nudcd1 (NudC domain-containing protein 1), Danio rerio [Q503C8]

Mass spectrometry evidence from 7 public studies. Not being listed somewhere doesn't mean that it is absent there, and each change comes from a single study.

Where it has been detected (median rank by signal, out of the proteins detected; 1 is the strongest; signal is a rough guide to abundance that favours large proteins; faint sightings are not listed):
retina | #630 of 1300 (1 study)
embryo | #1600 of 5700 (2 studies, 580 to 2600)
larval trunk | #2300 of 6800 (1 study)
liver | #2400 of 5200 (1 study)
larva | #3500 of 6000 (1 study)
PAC2 cells | #4500 of 6400 (1 study)